## Vitis vinifera METK4, S-adenosylmethionine synthase 4 [A7PRJ6]

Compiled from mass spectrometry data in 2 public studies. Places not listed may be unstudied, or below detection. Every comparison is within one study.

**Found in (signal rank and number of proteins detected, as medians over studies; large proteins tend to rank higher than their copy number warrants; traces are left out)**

- leaf petiole (Vitis vinifera with Grapevine red blotch virus); rank 130 of 4000 (1 study)
- leaf petiole; rank 200 of 3900 (1 study)
- berry skin (Vitis vinifera with Vitis berlandieri with Vitis riparia); rank 240 of 1000 (1 study)
- berry skin; rank 440 of 1000 (1 study)
- young leaf; rank 1000 of 2400 (1 study)
- leaf (Vitis vinifera with Grapevine red blotch virus); rank 1300 of 3000 (1 study)
- leaf; rank 1300 of 2900 (1 study)
- young leaf (Vitis vinifera with Grapevine red blotch virus); rank 1200 of 2400 (1 study)